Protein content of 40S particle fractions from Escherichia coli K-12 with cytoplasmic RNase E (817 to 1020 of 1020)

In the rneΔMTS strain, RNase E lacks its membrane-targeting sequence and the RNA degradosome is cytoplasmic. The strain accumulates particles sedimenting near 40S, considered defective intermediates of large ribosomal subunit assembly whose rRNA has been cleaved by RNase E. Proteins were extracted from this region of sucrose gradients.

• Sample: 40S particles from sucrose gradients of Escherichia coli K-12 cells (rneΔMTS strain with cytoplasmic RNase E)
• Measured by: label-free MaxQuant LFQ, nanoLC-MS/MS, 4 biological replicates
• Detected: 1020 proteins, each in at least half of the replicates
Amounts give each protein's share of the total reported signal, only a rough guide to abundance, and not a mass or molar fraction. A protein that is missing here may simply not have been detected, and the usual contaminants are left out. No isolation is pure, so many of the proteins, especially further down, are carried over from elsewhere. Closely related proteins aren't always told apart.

Gene,Protein id,Protein name,Amount (ppm),Detected in
iscA,P0AAC8,Iron-binding protein IscA,5.1,3/4
folP,P0AC13,Dihydropteroate synthase,5.1,2/4
mdoH,P62517,Glucans biosynthesis glucosyltransferase H,5.1,3/4
ribB,P0A7J0,"3,4-dihydroxy-2-butanone 4-phosphate synthase",5.1,2/4
rsmH,P60390,Ribosomal RNA small subunit methyltransferase H,5,3/4
fur,P0A9A9,Ferric uptake regulation protein,5,2/4
alaA,P0A959,Glutamate-pyruvate aminotransferase AlaA,5,3/4
chiA,P13656,Probable bifunctional chitinase/lysozyme,5,2/4
fdx,P0A9R4,2Fe-2S ferredoxin,5,3/4
sufD,P77689,Iron-sulfur cluster assembly protein SufD,4.9,3/4
hemH,P23871,Ferrochelatase,4.9,3/4
malE,P0AEX9,Maltose/maltodextrin-binding periplasmic protein,4.9,3/4
rlmM,P0ADR6,Ribosomal RNA large subunit methyltransferase M,4.8,3/4
hsdM,P08957,Type I restriction enzyme EcoKI methylase subunit,4.8,3/4
hupB,P0ACF4,DNA-binding protein HU-beta,4.8,3/4
tyrR,P07604,HTH-type transcriptional regulatory protein TyrR,4.8,3/4
gsk,P0AEW6,Guanosine-inosine kinase,4.7,3/4
ygiC,P0ADT5,Putative acid--amine ligase YgiC,4.7,3/4
dadA,P0A6J5,D-amino acid dehydrogenase,4.7,3/4
murD,P14900,UDP-N-acetylmuramoylalanine--D-glutamate ligase,4.6,2/4
yhjG,P37645,AsmA family protein YhjG,4.6,2/4
yjdM,P0AFJ1,Protein YjdM,4.6,4/4
ppsA,P23538,Phosphoenolpyruvate synthase,4.6,3/4
ftsE,P0A9R7,Cell division ATP-binding protein FtsE,4.6,3/4
gcvT,P27248,Aminomethyltransferase,4.5,3/4
ygfB,P0A8C4,UPF0149 protein YgfB,4.5,2/4
yidA,P0A8Y5,Sugar phosphatase YidA,4.5,3/4
panC,P31663,Pantothenate synthetase,4.5,2/4
bcp,P0AE52,Peroxiredoxin Bcp,4.4,3/4
tsaD,P05852,tRNA N6-adenosine threonylcarbamoyltransferase,4.3,3/4
tldD,P0AGG8,Metalloprotease TldD,4.3,3/4
yjbJ,P68206,UPF0337 protein YjbJ,4.3,2/4
yeiR,P33030,Zinc chaperone YeiR,4.2,3/4
slt,P0AGC3,Soluble lytic murein transglycosylase,4.1,3/4
yeaD,P39173,Putative glucose-6-phosphate 1-epimerase,4.1,2/4
lptM,P0ADN6,LPS-assembly lipoprotein LptM,4.1,4/4
cpxR,P0AE88,Transcriptional regulatory protein CpxR,4.1,3/4
pncB,P18133,Nicotinate phosphoribosyltransferase,4,2/4
mdtK,P37340,Multidrug resistance protein MdtK,4,2/4
yggX,P0A8P3,Probable Fe(2+)-trafficking protein,4,4/4
arcB,P0AEC3,Aerobic respiration control sensor protein ArcB,4,3/4
uxaC,P0A8G3,Uronate isomerase,3.9,3/4
mfd,P30958,Transcription-repair-coupling factor,3.8,3/4
yhhX,P46853,Uncharacterized oxidoreductase YhhX,3.8,3/4
bolA,P0ABE2,DNA-binding transcriptional regulator BolA,3.8,3/4
mdlA,P77265,Multidrug resistance-like ATP-binding protein MdlA,3.8,3/4
yjaG,P32680,Uncharacterized protein YjaG,3.7,3/4
rlmH,P0A8I8,Ribosomal RNA large subunit methyltransferase H,3.6,2/4
yggN,P0ADS9,Uncharacterized protein YggN,3.6,3/4
uxuB,P39160,D-mannonate oxidoreductase,3.6,3/4
ppiA,P0AFL3,Peptidyl-prolyl cis-trans isomerase A,3.6,2/4
xseA,P04994,Exodeoxyribonuclease 7 large subunit,3.6,3/4
minD,P0AEZ3,Septum site-determining protein MinD,3.6,3/4
cysJ,P38038,Sulfite reductase [NADPH] flavoprotein alpha-component,3.5,2/4
tonB,P02929,Protein TonB,3.5,3/4
nemA,P77258,N-ethylmaleimide reductase,3.5,2/4
ypfJ,P64429,Uncharacterized protein YpfJ,3.4,3/4
murB,P08373,UDP-N-acetylenolpyruvoylglucosamine reductase,3.3,3/4
metL,P00562,Bifunctional aspartokinase/homoserine dehydrogenase 2,3.3,3/4
gatZ,P0C8J8,"D-tagatose-1,6-bisphosphate aldolase subunit GatZ",3.2,2/4
mipA,P0A908,MltA-interacting protein,3.2,4/4
ydhQ,P77552,Protein YdhQ,3.2,3/4
ubiK,Q46868,Ubiquinone biosynthesis accessory factor UbiK,3.2,4/4
ydhF,P76187,Oxidoreductase YdhF,3.2,2/4
speG,P0A951,Spermidine N(1)-acetyltransferase,3.2,4/4
rraA,P0A8R0,Regulator of ribonuclease activity A,3.2,3/4
lysP,P25737,Lysine-specific permease LysP,3.2,3/4
sbcC,P13458,Nuclease SbcCD subunit C,3.1,4/4
yfbU,P0A8W8,UPF0304 protein YfbU,3.1,2/4
cspA,P0A9X9,Cold shock protein CspA,3.1,2/4
ychN,P0AB52,Protein YchN,3,3/4
carA,P0A6F1,Carbamoyl phosphate synthase small chain,3,2/4
ybcJ,P0AAS7,Putative RNA-binding protein YbcJ,2.9,3/4
ahr,P27250,Aldehyde reductase Ahr,2.9,3/4
pflA,P0A9N4,Pyruvate formate-lyase 1-activating enzyme,2.9,3/4
ansA,P0A962,L-asparaginase 1,2.9,4/4
tsr,P02942,Methyl-accepting chemotaxis protein I,2.9,2/4
rstA,P52108,Transcriptional regulatory protein RstA,2.9,3/4
dhaM,P37349,"PEP-dependent dihydroxyacetone kinase, phosphoryl donor subunit DhaM",2.9,2/4
hdhA,P0AET8,7alpha-hydroxysteroid dehydrogenase,2.8,4/4
gntT,P39835,High-affinity gluconate transporter,2.8,4/4
fre,P0AEN1,NAD(P)H-flavin reductase,2.8,2/4
qorA,P28304,Quinone oxidoreductase 1,2.8,4/4
yceF,P0A729,7-methyl-GTP pyrophosphatase,2.8,2/4
kbp,P0ADE6,Potassium binding protein Kbp,2.8,2/4
chrR,P0AGE6,Quinone reductase,2.7,2/4
nagA,P0AF18,N-acetylglucosamine-6-phosphate deacetylase,2.7,2/4
wbbK,P37751,Putative glycosyltransferase WbbK,2.7,3/4
clpA,P0ABH9,ATP-dependent Clp protease ATP-binding subunit ClpA,2.7,4/4
ybgI,P0AFP6,GTP cyclohydrolase 1 type 2 homolog,2.7,2/4
ushA,P07024,Protein UshA,2.6,3/4
orn,P0A784,Oligoribonuclease,2.6,3/4
ygiW,P0ADU5,Protein YgiW,2.5,2/4
yecD,P0ADI7,Isochorismatase family protein YecD,2.5,2/4
frdC,P0A8Q0,Fumarate reductase subunit C,2.5,4/4
lptE,P0ADC1,LPS-assembly lipoprotein LptE,2.5,3/4
ycdY,P75915,Chaperone protein YcdY,2.4,2/4
lolA,P61316,Outer-membrane lipoprotein carrier protein,2.4,2/4
erpA,P0ACC3,Iron-sulfur cluster insertion protein ErpA,2.4,3/4
tsaB,P76256,tRNA threonylcarbamoyladenosine biosynthesis protein TsaB,2.4,2/4
yhbO,P45470,Protein/nucleic acid deglycase 2,2.3,2/4
eco,P23827,Ecotin,2.3,2/4
fimC,P31697,Chaperone protein FimC,2.3,3/4
yaeH,P62768,UPF0325 protein YaeH,2.3,4/4
trhO,P24188,tRNA uridine(34) hydroxylase,2.3,2/4
minE,P0A734,Cell division topological specificity factor,2.3,3/4
dsbC,P0AEG6,Thiol:disulfide interchange protein DsbC,2.3,3/4
ybeL,P0AAT9,Uncharacterized protein YbeL,2.3,3/4
ftsA,P0ABH0,Cell division protein FtsA,2.3,2/4
rsmG,P0A6U5,Ribosomal RNA small subunit methyltransferase G,2.2,2/4
rsxB,P77223,Ion-translocating oxidoreductase complex subunit B,2.2,2/4
yqjG,P42620,Glutathionyl-hydroquinone reductase YqjG,2.2,2/4
ybhB,P12994,UPF0098 protein YbhB,2.2,3/4
rluA,P0AA37,Dual-specificity RNA pseudouridine synthase RluA,2.2,3/4
ldcC,P52095,Constitutive lysine decarboxylase,2.1,2/4
putA,P09546,Bifunctional protein PutA,2.1,2/4
aas,P31119,Bifunctional protein Aas,2.1,2/4
rseP,P0AEH1,Regulator of sigma-E protease RseP,2,2/4
aroG,P0AB91,"Phospho-2-dehydro-3-deoxyheptonate aldolase, Phe-sensitive",2,2/4
lapA,P0ACV4,Lipopolysaccharide assembly protein A,1.9,2/4
ucpA,P37440,Oxidoreductase UcpA,1.9,2/4
gpr,Q46851,L-glyceraldehyde 3-phosphate reductase,1.9,2/4
frsA,P04335,Esterase FrsA,1.9,2/4
msrC,P76270,Free methionine-R-sulfoxide reductase,1.9,2/4
zapD,P36680,Cell division protein ZapD,1.8,2/4
rlmL,P75864,Ribosomal RNA large subunit methyltransferase K/L,1.8,2/4
deoA,P07650,Thymidine phosphorylase,1.8,2/4
purH,P15639,Bifunctional purine biosynthesis protein PurH,1.8,3/4
hxpB,P77247,Hexitol phosphatase B,1.8,2/4
iclR,P16528,Transcriptional repressor IclR,1.8,2/4
galK,P0A6T3,Galactokinase,1.7,3/4
uspF,P37903,Universal stress protein F,1.7,3/4
uxuA,P24215,Mannonate dehydratase,1.7,3/4
rcnB,P64534,Nickel/cobalt homeostasis protein RcnB,1.7,2/4
fadL,P10384,Long-chain fatty acid transport protein,1.7,2/4
gdhA,P00370,NADP-specific glutamate dehydrogenase,1.7,2/4
lexA,P0A7C2,LexA repressor,1.6,3/4
yecA,P0AD05,Uncharacterized protein YecA,1.6,2/4
yqjE,P64585,Inner membrane protein YqjE,1.6,3/4
roxA,P27431,Ribosomal protein uL16 3-hydroxylase,1.6,2/4
cmoB,P76291,tRNA U34 carboxymethyltransferase,1.6,2/4
thiL,P0AGG0,Thiamine-monophosphate kinase,1.5,2/4
msyB,P25738,Acidic protein MsyB,1.5,2/4
cadA,P0A9H3,Inducible lysine decarboxylase,1.5,2/4
uvrD,P03018,DNA helicase II,1.5,3/4
zapA,P0ADS2,Cell division protein ZapA,1.4,2/4
glgP,P0AC86,Glycogen phosphorylase,1.4,2/4
gatD,P0A9S3,Galactitol 1-phosphate 5-dehydrogenase,1.4,2/4
rlmB,P63177,23S rRNA (guanosine-2'-O-)-methyltransferase RlmB,1.3,2/4
guaC,P60560,GMP reductase,1.3,3/4
minC,P18196,Septum site-determining protein MinC,1.3,3/4
cmoM,P36566,tRNA 5-carboxymethoxyuridine methyltransferase,1.3,2/4
ubiG,P17993,Ubiquinone biosynthesis O-methyltransferase,1.3,3/4
ribA,P0A7I7,GTP cyclohydrolase-2,1.2,2/4
rsxG,P77285,Ion-translocating oxidoreductase complex subunit G,1.2,3/4
metH,P13009,Methionine synthase,1.2,2/4
moaC,P0A738,Cyclic pyranopterin monophosphate synthase,1.2,2/4
rlmD,P55135,23S rRNA (uracil(1939)-C(5))-methyltransferase RlmD,1.2,3/4
queC,P77756,7-cyano-7-deazaguanine synthase,1.2,2/4
murJ,P0AF16,Lipid II flippase MurJ,1.1,3/4
yihI,P0A8H6,Der GTPase-activating protein YihI,1.1,2/4
yieP,P31475,Uncharacterized HTH-type transcriptional regulator YieP,1,3/4
dnaQ,P03007,DNA polymerase III subunit epsilon,1,2/4
oxyR,P0ACQ4,DNA-binding transcriptional dual regulator OxyR,1,2/4
adhP,P39451,"Alcohol dehydrogenase, propanol-preferring",0.99,4/4
fdnG,P24183,"Formate dehydrogenase, nitrate-inducible, major subunit",0.97,2/4
ygiN,P0ADU2,Probable quinol monooxygenase YgiN,0.96,2/4
tolC,P02930,Outer membrane protein TolC,0.95,2/4
yrdA,P0A9W9,Protein YrdA,0.95,2/4
trmL,P0AGJ7,tRNA (cytidine(34)-2'-O)-methyltransferase,0.94,2/4
cysI,P17846,Sulfite reductase [NADPH] hemoprotein beta-component,0.87,3/4
rluF,P32684,Dual-specificity RNA pseudouridine synthase RluF,0.81,2/4
purC,P0A7D7,Phosphoribosylaminoimidazole-succinocarboxamide synthase,0.76,2/4
folA,P0ABQ4,Dihydrofolate reductase,0.75,2/4
syd,P0A8U0,Protein Syd,0.74,3/4
dapE,P0AED7,Succinyl-diaminopimelate desuccinylase,0.73,3/4
msrA,P0A744,Peptide methionine sulfoxide reductase MsrA,0.7,2/4
ompT,P09169,Protease 7,0.69,2/4
hsdR,P08956,Type I restriction enzyme EcoKI endonuclease subunit,0.68,3/4
yehS,P33355,Uncharacterized protein YehS,0.67,3/4
hybC,P0ACE0,Hydrogenase-2 large chain,0.63,2/4
waaB,P27127,"Lipopolysaccharide 1,6-galactosyltransferase",0.63,2/4
hisB,P06987,Histidine biosynthesis bifunctional protein HisB,0.6,3/4
pncC,P0A6G3,Nicotinamide-nucleotide amidohydrolase PncC,0.6,2/4
yfaY,P77808,NMN amidohydrolase-like protein YfaY,0.54,2/4
tyrA,P07023,T-protein,0.54,2/4
yigI,P0ADP2,Medium/long-chain acyl-CoA thioesterase YigI,0.54,2/4
ung,P12295,Uracil-DNA glycosylase,0.53,3/4
yhdE,P25536,dTTP/UTP pyrophosphatase,0.51,2/4
yqgE,P0A8W5,UPF0301 protein YqgE,0.49,3/4
exuR,P0ACL2,Exu regulon transcriptional regulator,0.48,2/4
yeaG,P0ACY3,Serine/threonine kinase YeaG,0.41,2/4
lhgD,P37339,L-2-hydroxyglutarate dehydrogenase,0.39,2/4
mdaB,P0AEY5,NADPH:quinone oxidoreductase MdaB,0.37,2/4
ptrA,P05458,Protease 3,0.32,3/4
pfkB,P06999,ATP-dependent 6-phosphofructokinase isozyme 2,0.31,2/4
asnA,P00963,Aspartate--ammonia ligase,0.31,2/4
azoR,P41407,FMN-dependent NADH:quinone oxidoreductase,0.28,2/4
adeP,P31466,Adenine permease AdeP,0.24,3/4
cbpA,P36659,Curved DNA-binding protein,0.15,2/4
yjhR,P39369,Putative uncharacterized protein YjhR,0.12,2/4
ruvB,P0A812,Holliday junction branch migration complex subunit RuvB,0.11,2/4
gluQ,P27305,Glutamyl-Q tRNA(Asp) synthetase,0.099,3/4
cysG,P0AEA8,Siroheme synthase,0.098,2/4